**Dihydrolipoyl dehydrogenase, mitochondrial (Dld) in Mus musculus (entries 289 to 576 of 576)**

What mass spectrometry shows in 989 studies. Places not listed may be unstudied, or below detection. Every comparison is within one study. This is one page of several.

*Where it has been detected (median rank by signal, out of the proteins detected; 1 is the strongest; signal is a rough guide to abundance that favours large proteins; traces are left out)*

head	rank 740 of 5800 (1 study)
CLU177 cells	rank 620 of 4100 (1 study)
skeletal muscle endothelial cells	rank 280 of 810 (1 study)
calvarial osteoblasts	rank 690 of 4800 (1 study)
podocytes	rank 730 of 5500 (2 studies, 330 to 1100)
CT26 cells	rank 460 of 2100 (1 study)
lens	rank 560 of 3100 (2 studies, 520 to 610)
RAW264.7 cells (Mus musculus with Streptococcus suis)	rank 540 of 2800 (1 study)
T-cell blasts	rank 660 of 4100 (1 study)
preCFU-E bone marrow progenitors	rank 680 of 4400 (1 study)
cone photoreceptors	rank 350 of 1100 (1 study)
embryonic fibroblasts	rank 730 of 4800 (26 studies, middle half 410 to 850)
fetal liver HSPCs	rank 650 of 3800 (1 study)
Paneth cells	rank 720 of 4600 (1 study)
neural stem cells	rank 640 of 3600 (4 studies, 110 to 1300)
ML-1 cells	rank 920 of 7000 (1 study)
monocytic MDSCs	rank 480 of 1900 (1 study)
C2C12 myoblasts	rank 460 of 1700 (1 study)
prostate	rank 610 of 3100 (2 studies, 520 to 710)
cytotoxic T cells	rank 900 of 6600 (5 studies, 730 to 1000)
carotid artery	rank 190 of 300 (1 study)
Th17 cells	rank 760 of 4600 (2 studies, 550 to 970)
cecal submucosal edema	rank 520 of 2100 (1 study)
lung neutrophils	rank 720 of 4000 (2 studies, 360 to 1100)
preMegE bone marrow progenitors	rank 740 of 4200 (1 study)
cardiac endothelial cells	rank 530 of 2100 (1 study)
reticulocytes	rank 520 of 2000 (1 study)
embryonic heart ventricle	rank 260 of 500 (1 study)
intestinal crypts	rank 720 of 3800 (2 studies, 120 to 1300)
embryonic stem cells	rank 830 of 4900 (26 studies, middle half 690 to 1100)
TtT/GF cells	rank 520 of 2000 (1 study)
RIL-175 cells	rank 520 of 1900 (1 study)
dorsal root ganglion macrophages	rank 520 of 1900 (1 study)
MPC3 cells	rank 610 of 2500 (1 study)
skin	rank 620 of 2600 (4 studies, 550 to 1000)
blood myeloid cells	rank 940 of 6000 (1 study)
ileum	rank 480 of 1600 (3 studies, 160 to 570)
small mesenteric artery	rank 410 of 1100 (1 study)
Pfa1 embryonic fibroblasts	rank 550 of 1900 (1 study)
cortical projection neurons	rank 480 of 1400 (1 study)
lens fiber cells	rank 620 of 2300 (1 study)
muscle satellite cells	rank 670 of 2700 (1 study)
renal proximal tubule cells	rank 600 of 2000 (1 study)
bone marrow neutrophils	rank 820 of 3700 (4 studies, 440 to 1200)
intestinal dendritic cells	rank 330 of 580 (1 study)
cerebrospinal fluid	rank 530 of 1500 (6 studies, 160 to 740)
Hepa 1-6 cells	rank 1100 of 6100 (2 studies, 1000 to 1200)
CGR8 cells	rank 1100 of 6000 (1 study)
γδT17 cells	rank 1100 of 6100 (1 study)
saliva	rank 750 of 2700 (1 study)
hepatocellular carcinoma tumor	rank 490 of 1100 (1 study)
middle cerebral artery	rank 490 of 1100 (1 study)
neural progenitor cells	rank 730 of 2400 (3 studies, 640 to 1600)
bronchoalveolar lavage fluid	rank 650 of 1900 (2 studies, 630 to 680)
naive CD4+ T cells	rank 890 of 3500 (4 studies, 380 to 1400)
synovial fluid cells	rank 860 of 3100 (1 study)
dendritic cells	rank 370 of 560 (1 study)
pre-B cells	rank 870 of 3000 (2 studies, 720 to 1000)
seminal vesicle	rank 380 of 560 (1 study)
activated T cells	rank 770 of 2300 (1 study)
pancreatic cancer organoids	rank 1200 of 5100 (1 study)
lung tumor-derived cells	rank 690 of 1800 (1 study)
spinal cord macrophages	rank 1500 of 8400 (1 study)
ileum (Mus musculus with Schistosoma mansoni)	rank 540 of 1100 (1 study)
splenic CD4+ T cells	rank 680 of 1700 (1 study)
hepatoma cells	rank 1500 of 8600 (1 study)
bone marrow-derived macrophages (Mus musculus with Mycobacterium avium)	rank 790 of 2100 (1 study)
neocortex	rank 1200 of 5100 (1 study)
tail tendon	rank 850 of 2300 (1 study)
hematopoietic stem cells	rank 730 of 1500 (3 studies, 470 to 3900)
rod photoreceptors	rank 660 of 1100 (1 study)
nucleus pulposus	rank 1500 of 4300 (1 study)
mast cells	rank 2000 of 6600 (1 study)
blood plasma	rank 1400 of 2400 (1 study)
peripheral nerve	rank 1700 of 2900 (1 study)
activated CD4+ T cells	rank 2300 of 4600 (2 studies, 2000 to 2700)

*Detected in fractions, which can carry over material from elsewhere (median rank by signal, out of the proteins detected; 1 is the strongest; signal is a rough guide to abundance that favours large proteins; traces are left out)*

heart left ventricle, soluble fraction	rank 33 of 3800 (1 study)
prefrontal cortex, synaptic membranes	rank 39 of 3100 (1 study)
brain, mitochondrial-derived vesicles	rank 14 of 330 (1 study)
kidney, mitochondria	rank 28 of 1100 (2 studies, 25 to 31)
brown adipocytes, mitochondria	rank 49 of 3200 (1 study)
brown adipose tissue, mitochondria	rank 33 of 1100 (7 studies, 17 to 46)
brain, mitochondria	rank 56 of 2400 (3 studies, 33 to 57)
cerebral cortex, synaptosomes	rank 98 of 6400 (2 studies, 81 to 110)
cerebellum, synaptic membranes	rank 71 of 3000 (1 study)
skeletal muscle, mitochondria	rank 25 of 340 (3 studies, 22 to 31)
synaptosomes	rank 66 of 2300 (2 studies, 58 to 75)
hippocampus, P2 membrane fraction	rank 77 of 2900 (1 study)
hippocampus, synaptic membranes	rank 78 of 2900 (1 study)
striatum, synaptic mitochondria	rank 47 of 1000 (1 study)
inferior colliculus, synaptosome-enriched P2 fraction	rank 110 of 4700 (1 study)
striatum, synaptosomes	rank 110 of 4300 (2 studies)
gastrocnemius muscle, soluble fraction	rank 110 of 4300 (1 study)
hippocampus, synaptosomes	rank 110 of 3900 (6 studies, 93 to 170)
bone marrow, membranes	rank 160 of 8500 (1 study)
retina photoreceptor segments, photoreceptor segments	rank 96 of 3000 (1 study)
heart, mitochondria	rank 52 of 890 (16 studies, middle half 38 to 88)
cerebellar neurons, axons	rank 61 of 1100 (1 study)
retina, membranes	rank 120 of 4200 (1 study)
hepatic stellate cells, membranes	rank 120 of 3900 (1 study)
heart, membranes	rank 120 of 3800 (2 studies)
skeletal muscle, soluble fraction	rank 110 of 3100 (1 study)
brain, membranes	rank 130 of 3700 (4 studies, 44 to 190)
kidney, nuclear extract	rank 180 of 7200 (1 study)
kidney tubular epithelial cells, mitochondria	rank 84 of 1400 (1 study)
liver, mitochondria	rank 93 of 1600 (9 studies, middle half 66 to 100)
brain, synaptosomes	rank 100 of 1800 (1 study)
skeletal muscle, cytosol	rank 100 of 1500 (1 study)
hippocampus, FACS-sorted mossy fiber synaptosomes	rank 130 of 2400 (1 study)
cerebral cortex, synaptic fraction	rank 110 of 1700 (1 study)
brain microvessels, microvascular fragments	rank 260 of 9100 (1 study)
striatum, synaptic membranes	rank 160 of 2700 (2 studies, 110 to 220)
cerebral cortex, synaptic membranes	rank 110 of 1100 (1 study)
cerebral cortex, synaptoneurosomes	rank 240 of 5500 (2 studies, 65 to 410)
brain, synaptoneurosomes	rank 210 of 4300 (1 study)
gonadal white adipocytes, culture medium	rank 270 of 6900 (1 study)
skeletal muscle, integral membranes	rank 110 of 1100 (1 study)
embryonic fibroblasts, membranes	rank 200 of 3700 (1 study)
primary hepatocytes, culture medium	rank 180 of 2900 (1 study)
cortical neurons, axons	rank 120 of 1100 (1 study)
striatum synaptosomes, synaptosomes	rank 180 of 2500 (1 study)
cortical neuron soma, soma	rank 270 of 5800 (1 study)
liver, nuclear extract	rank 300 of 6500 (1 study)
small intestinal epithelial cells, membranes	rank 300 of 6400 (1 study)
liver, cytoplasm	rank 310 of 6600 (1 study)
liver, membranes	rank 250 of 3500 (1 study)
brain, synaptic vesicles	rank 240 of 3100 (1 study)
spinal cord, insoluble fraction	rank 260 of 3800 (1 study)
lung, nuclear extract	rank 380 of 7400 (1 study)
mesothelial cells, membranes	rank 370 of 6000 (1 study)
striatum, crude synaptosomes	rank 140 of 830 (1 study)
cerebral cortex, cytosol	rank 450 of 8200 (1 study)
brain and spinal cord, myelin	rank 330 of 4400 (1 study)
skeletal muscle, myofibrillar fraction	rank 170 of 1100 (1 study)
primary hepatocytes, insoluble fraction	rank 240 of 2200 (1 study)
kidney, extracted fraction	rank 240 of 2300 (1 study)
frontal cortex, synaptosomes	rank 290 of 3000 (1 study)
forebrain, integral membranes	rank 240 of 1900 (1 study)
hippocampus, cytosol	rank 500 of 7800 (1 study)
lung, soluble fraction	rank 250 of 1900 (1 study)
triceps brachii muscle, soluble fraction	rank 160 of 720 (1 study)
urinary bladder, integral membranes	rank 260 of 1800 (1 study)
C2C12 cells, cytoplasm	rank 520 of 6900 (1 study)
GT1-7 cells, mitochondria	rank 370 of 3400 (1 study)
Engelbreth-Holm-Swarm sarcoma, extracellular matrix	rank 260 of 1600 (1 study)
hippocampus, autophagic vesicles	rank 280 of 1800 (1 study)
pancreas, soluble fraction	rank 410 of 4000 (1 study)
heart, decellularized extracellular matrix	rank 330 of 2600 (1 study)
cortical cultures, culture medium	rank 330 of 2500 (1 study)
hippocampus, soluble fraction	rank 250 of 1500 (1 study)
intestinal organoids, mitochondria	rank 340 of 2700 (1 study)
brain, nucleus	rank 360 of 3100 (1 study)
hepatocytes, culture medium	rank 250 of 1400 (1 study)
cortical neuron neurites, neurites	rank 460 of 4500 (1 study)
heart, integral membranes	rank 220 of 1100 (1 study)
cortical cultures, culture medium (Mus musculus with Human alphaherpesvirus 1)	rank 350 of 2600 (1 study)
retina outer nuclear layer, outer nuclear layer	rank 400 of 3200 (1 study)
lung, insoluble fraction	rank 320 of 2000 (1 study)
GT1-7 cells, light organelle pellet	rank 420 of 3500 (1 study)
macrophages, ribosomes	rank 280 of 1400 (1 study)
RAW264.7 cells, extracellular vesicles	rank 240 of 930 (1 study)
brain, myelin	rank 260 of 1100 (2 studies, 190 to 340)
C2C12 myotubes, culture medium	rank 280 of 1200 (1 study)
splenic dendritic cells, intracellular compartment	rank 310 of 1500 (1 study)
fibroblasts, culture medium	rank 370 of 1900 (2 studies, 260 to 480)
skeletal muscle, insoluble fraction	rank 360 of 1800 (1 study)
bone marrow c-Kit+ cells, culture medium	rank 300 of 1000 (1 study)
dental epithelium, nucleus	rank 420 of 2000 (1 study)
iKras PDAC cells, OOPS organic phase	rank 490 of 2600 (1 study)
liver, post-nuclear supernatant	rank 600 of 3800 (1 study)
MH-S cells, extracellular vesicles	rank 650 of 4300 (1 study)
tail tendon, soluble fraction	rank 520 of 2600 (1 study)
cortical neurons, membranes	rank 490 of 1900 (1 study)
kidney, integral membranes	rank 490 of 1700 (1 study)
embryonic stem cells, nucleus	rank 900 of 5400 (2 studies, 780 to 1000)
lung, integral membranes	rank 580 of 2200 (1 study)
embryonic stem cells, cytosol	rank 720 of 3300 (1 study)
liver, extracellular matrix	rank 730 of 2800 (1 study)
stem cells, chromatin	rank 910 of 4300 (1 study)
primary myoblasts, cytoplasm	rank 920 of 3800 (1 study)
9091 pancreatic cancer cells, culture medium	rank 780 of 2700 (1 study)
liver, nucleus	rank 810 of 2800 (1 study)
embryonic stem cells, nuclear extract	rank 900 of 3200 (2 studies, 670 to 1100)
C2C12 cells, nucleus	rank 1600 of 5800 (1 study)
bone marrow, cytoplasm	rank 1800 of 8000 (1 study)

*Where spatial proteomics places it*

mitochondrion	cortical neurons, primary neurons, kidney, liver, tibialis anterior muscle, E14TG2a cells

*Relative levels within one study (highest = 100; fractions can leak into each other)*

brown adipose tissue mitochondria 100, heart mitochondria 85, kidney mitochondria 44, liver mitochondria 29
right ventricle 100, left ventricle 90, left atrium 43, right atrium 35
kidney 100, brain 63, liver 52
kidney 100, lung 59, spleen 9, thymus 6
kidney 100, brain 56, liver 53
heart 100, skeletal muscle 51, kidney 30, brain 19, down to spleen 1
dorsal spinal cord 100, dorsal root ganglion 54, sciatic nerve 49, paw skin 33
fractions of neural stem cells: whole 100, cytosol 49, nucleus 33
fractions of 4T1 cells: motile vesicles 100, blebbisomes 14, 2800 g pellet 10, large extracellular vesicles 2, down to small extracellular vesicles 1

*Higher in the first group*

trametinib plus nintedanib (7 days) vs untreated, in secreted proteins in concentrated culture supernatant of mouse 9091 pancreatic cancer cells: 2.4x (n=3)
5 days after Trypanosoma brucei brucei infection vs before infection, in haptoglobin-knockout mice, in blood plasma of haptoglobin-knockout mice: quantified only in Hp-/-, infected (n=4)
4 weeks vs 1 week of age, in brain of C57BL/6J mice: 2.8x (n=9)
12 weeks high-fat diet vs chow diet, in wild type, in brown adipose tissue of mice: 1.5x (n=4)
CYLD-deficient vs wild-type, day 3 of reprogramming, in mouse embryonic fibroblasts and early iPSC colonies during reprogramming with Yamanaka factors: 1.6x (n=3)
CYLD-deficient vs wild-type, day 4 of reprogramming, in mouse embryonic fibroblasts and early iPSC colonies during reprogramming with Yamanaka factors: 1.6x (n=3)
120 h vs 0 h, in mouse embryonic stem cell-derived gastruloids: 1.6x (n=3)
aged (24 months) vs young (2 months), in decellularized extracellular matrix of heart tissue from mice: 1.8x (n=3)
day 4 neutrophils vs day 0 progenitors, control cells, in neutrophils differentiated from mouse Hoxb8 cells for 4 days vs mouse Hoxb8 cell-derived progenitors, before differentiation: 1.5x (n=3)
differentiated enterocyte-like state (Wnt inhibition with IWP-2) vs crypt-like state (Wnt stimulation with CHIR99021), in mini-gut organoids grown from mouse Lgr5+ intestinal stem cells in Matrigel: 1.6x (n=3)
differentiated enterocyte-like state (Wnt inhibition with IWP-2) vs crypt-like state (Wnt stimulation with CHIR99021), in culture medium of mini-gut organoids grown from mouse Lgr5+ intestinal stem cells: 2.2x (n=2)
differentiated (Wnt inhibition, IWP-2) vs crypt-like (Wnt stimulation, CHIR99021), in mini-gut organoids grown in Matrigel from mouse Lgr5+ intestinal stem cells: 1.6x (n=3)
4 weeks vs 1 week of age, in kidney of C57BL/6J mice: 3.3x (n=10)
IMT vs vehicle, both on a high-fat diet, in liver tissue of adult male C57BL/6N mice on a high-fat diet: 1.7x (n=3)
IgE and IL-4 vs untreated, in cultured primary mouse mast cells: 1.7x (n=4)
day 21 vs day 7 of osteogenic differentiation, in matrix vesicles isolated from extracellular matrix of MC3T3-E1 mouse osteoblast cultures: 1.5x (n=3)
postnatal day 15 vs day 10, in oocytes isolated from mouse ovaries: 1.7x (n=6)
old vs young, in back skin of mice: 1.4x (n=4)
zygotene vs leptotene spermatocytes, in sorted male germ cells from mouse testis: 1.7x (n=3)
cold (5 °C) vs thermoneutral (30 °C), 3 weeks, in subcutaneous white adipose tissue of male C57BL/6J mice: 3.7x (n=5)

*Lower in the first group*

low-quality vs standard-quality feeder layer, medium at 6 h, in conditioned medium of lethally irradiated mouse 3T3-J2 fibroblast feeder cells: 7.5x (n=3)
low-quality vs standard-quality feeder layer, medium at 16 h, in conditioned medium of lethally irradiated mouse 3T3-J2 fibroblast feeder cells: 2.5x (n=3)
Lactobacillus reuteri lysate vs untreated, day 8 of differentiation, in 3T3-L1 adipocytes differentiated in culture: 1.6x (n=4)
activated vs naive, in primary B cells from mouse lymph nodes: 1.8x (n=3)
anti-CD40 + IL-4 (40 h) vs naive, in B cells purified from lymph nodes of adult C57BL/6 mice: 1.8x (n=3)
anti-IgM + anti-CD40 (40 h) vs naive, in B cells purified from lymph nodes of adult C57BL/6 mice: 1.5x (n=3)
anti-IgM + anti-CD40 + IL-4 (40 h) vs naive, in B cells purified from lymph nodes of adult C57BL/6 mice: 1.7x (n=3)
anti-IgM + IL-4 (40 h) vs naive, in B cells purified from lymph nodes of adult C57BL/6 mice: 1.9x (n=3)
neonatal vs normal-hearing adult, in cochleae of male BALB/c mice vs cochleae of adult male BALB/c mice: 1.9x (n=3)
wild-type C. rodentium-attached cells (6 dpi) vs uninfected, in EpCAM+ colonic epithelial cells sorted from distal colon of C57BL/6 mice: 1.7x (n=3)
CRM12 C. rodentium-attached cells (6 dpi) vs uninfected, in EpCAM+ colonic epithelial cells sorted from distal colon of C57BL/6 mice: 1.4x (n=3)
Usp30 knockout vs wild type, IL-2 maintained, in in vitro activated cytotoxic T lymphocytes from mouse, maintained in IL-2: 1.9x (n=4)
Usp30 knockout vs wild type, both restimulated with anti-CD3 for 4.5 h, in in vitro activated cytotoxic T lymphocytes from mouse, maintained in IL-2: 2x (n=4)
Usp30 knockout vs wild type, both restimulated with anti-CD3 for 4.5 h plus cycloheximide, in in vitro activated cytotoxic T lymphocytes from mouse, maintained in IL-2: 2x (n=4)
8 weeks high-fat diet vs 8 weeks regular chow, in epididymal visceral white adipose tissue of mice: 3.8x (n=5)
4 weeks high-fat diet then 4 weeks chow vs 8 weeks regular chow, in epididymal visceral white adipose tissue of mice: 1.9x (n=5)
medium from Atg7 knockout adipocytes vs medium from wild type adipocytes, both on high-fat diet, in medium conditioned for 24 h by gonadal white adipose tissue adipocytes from high-fat-diet-fed mice: 1.7x (n=4)
heterozygous Chchd10 mutant knock-in vs wild type, in heart tissue of mice: 1.5x (n=4)
Rbm20 R636Q knock-in vs wild type, in NP-40 soluble fraction of left ventricles of 14-17 week old mice: 1.4x (n=6)
Pam3CSK4 priming then transfected lipid IVa vs untreated, in immortalized bone-marrow-derived macrophages from mice: 1.9x (n=3)
high-fat diet-induced obesity vs chow-fed control, in inguinal white adipose tissue of adult male C57BL/6J mice: 2x (n=5)
unilateral ureteral obstruction vs sham operation, in kidney of adult mice: 4x (n=5)
MYC-driven hepatocellular carcinoma (MYC on) vs normal liver (MYC off), in liver of LAP-tTA/tetO-MYC mice: 2.1x (n=9)
4F mini-oocytes (day 21) vs in vivo fully grown oocytes, in oocyte-like cells (mini-oocytes) induced in culture from mouse embryonic stem cells vs fully grown oocytes collected from ovaries of mice: 2.3x (n=3)
8F mini-oocytes (day 21) vs in vivo fully grown oocytes, in oocyte-like cells (mini-oocytes) induced in culture from mouse embryonic stem cells vs fully grown oocytes collected from ovaries of mice: 2.3x (n=3)
valinomycin vs vehicle, in mouse NIH-3T3 fibroblasts: 3.6x (n=3)
Mycobacterium abscessus infection vs uninfected, in microvesicles isolated from culture medium of mouse RAW 264.7 macrophages: 1.7x (n=3)
Pkp2 conditional knockout vs control, in right ventricle of mice: 1.6x (n=5)
smooth muscle-specific LRP1 knockout vs wild type, in superior mesenteric artery of 14-week-old mice: 2x (n=4)

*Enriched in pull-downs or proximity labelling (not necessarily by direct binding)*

Twinkle-APEX2 vs empty vector, in APEX2 proximity-labelling streptavidin pull-downs from mouse C2C12 myoblasts: quantified only in Twinkle-APEX2 (n=3)
Twinkle-K320E-APEX2 vs empty vector, in APEX2 proximity-labelling streptavidin pull-downs from mouse C2C12 myoblasts: quantified only in K320E-APEX2 (n=3)
light irradiation (100 mA) vs no light, in biotin-labeled proteins enriched from mouse cerebellum after in vivo photo-proximity labeling with GRID2 nanobody Nb381-DBF and labeling reagent 2: 2.3x (n=2)
light irradiation (50 mA) vs 0 mA, in biotin-labeled proteins enriched from mouse cerebellum after in vivo photo-proximity labeling with GRID2 nanobody Nb381-DBF and labeling reagent 2: 2.6x (n=2)
TurboID pull-down vs general negative control, in TurboID streptavidin pull-downs from mouse embryonic fibroblast cells: 2.1x (n=5)
DBT antibody IP vs IgG IP, wild-type mice, in anti-DBT immunoprecipitates from heart lysates of mice: 2.6x (n=3)
BMAL1 pull-down vs control IgG, in anti-BMAL1, anti-CLOCK and control IgG chromatin pull-downs from crosslinked nuclear extracts of lung of adult C57BL/6N mice: quantified only in Lung BMAL1 (n=4)
anti-TBL1XR1 pull-down vs anti-FLAG control pull-down, in anti-TBL1XR1 pull-downs from mouse MIN6 insulinoma cells vs anti-FLAG control pull-downs from mouse MIN6 insulinoma cells: 3.8x (n=4)
APEX2-CCNF biotinylation with biotin-phenol vs without biotin-phenol, in streptavidin pull-downs from mouse N2a cells stably expressing myc-APEX2-CCNF: 2x (n=3)
Advillin-Cre TurboID vs Cre-negative control, both given biotin water, in streptavidin pull-downs from plantar paw skin of adult mice fed biotin water: quantified only in TurboID peripheral terminals (n=9)
SSBP1 antibody vs PABPC1 antibody, in antibody-guided proximity-labeling pull-downs from mouse RAW264.7 macrophage cells: 3.4x (n=3)

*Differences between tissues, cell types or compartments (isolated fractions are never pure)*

big EVs vs small EVs, in Mus musculus 4T1 cells: quantified only in big EVs (n=3)
MoVes vs small EVs, in extracellular vesicles from mouse 4T1 breast cancer cells: 1800x higher (n=3)
MoVes vs large EVs, in extracellular vesicles from mouse 4T1 breast cancer cells: 44x higher (n=3)
MDVs vs parental mitochondria, PINK1 wild-type, in Mus musculus brain: 3.9x higher (n=3)
MDVs vs parental mitochondria, PINK1 knockout, in Mus musculus brain: 4x higher (n=3)
dorsal spinal cord vs dorsal root ganglia, in Mus musculus: 1.8x higher (n=6)
heart vs skeletal muscle, in Mus musculus: 1.9x higher (n=4)
kidney vs liver, in Mus musculus mitochondria: 1.5x higher (n=5)
kidney vs brain, in Mus musculus: 1.6x higher (n=2)
kidney vs brain, in Mus musculus: 1.7x higher (n=2)
kidney vs liver, ZT7, in Mus musculus nuclear extract: 2.4x higher (n=3)
kidney vs liver, ZT10, in Mus musculus nuclear extract: 1.8x higher (n=3)
abscess vs cortex, 4 days post infection, in Mus musculus: 2.5x lower (n=3)
abscess vs cortex, 10 days post infection, in Mus musculus: 5.2x lower (n=2)
left atrium vs left ventricle, in heart tissue of mice: 2x lower (n=3)
liver vs heart, in Mus musculus mitochondria: 2.9x lower (n=5)
liver vs kidney, in Mus musculus: 1.4x lower (n=4)
lung vs kidney, in Mus musculus: 1.9x lower (n=3)
lung vs liver, ZT10, in Mus musculus nuclear extract: 2.8x lower (n=3)
mesangial cells vs endothelial cells, in Mus musculus: 1.7x higher (n=5)
nucleus vs whole cell input, in mouse neural stem cells: 3x lower (n=4)
sorted mast cells vs total peritoneal exudate cells, in Mus musculus: 1.8x higher (n=6)
outer nuclear layer vs photoreceptor segments, in control mice, in Mus musculus: 5.3x lower (n=6)
right atrium vs right ventricle, in heart tissue of mice: 2.8x lower (n=3)
epithelial cell-enriched fraction vs whole jejunum tissue, in Mus musculus: 1.5x higher (n=9)
TIS vs parental cell lysate, in Mus musculus T-cell blasts: 23x lower (n=3)
exosomes vs parental cell lysate, in Mus musculus T-cell blasts: 44x lower (n=3)
exosomes vs parental cell lysate, in Mus musculus T-cell blasts: 46x lower (n=3)
tendon vs central muscle, in soleus muscle of mice, dissected into parts: 1.8x lower (n=4)
thymus vs spleen, in Mus musculus: 1.7x lower (n=3)

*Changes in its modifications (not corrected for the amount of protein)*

T435 phosphorylation (O08749): dexamethasone vs untreated, both unstimulated, in mouse 3T3-L1 adipocytes differentiated in culture: 3.1x lower (n=4)
T435 phosphorylation (O08749): TNF vs untreated, both unstimulated, in mouse 3T3-L1 adipocytes differentiated in culture: 1.5x higher (n=4)
Y97 phosphotyrosine (O08749): Fgfr2 lacking exon 18 vs full-length Fgfr2, in mouse NMuMG mammary epithelial cells stably expressing the indicated construct: 2.1x higher (n=3)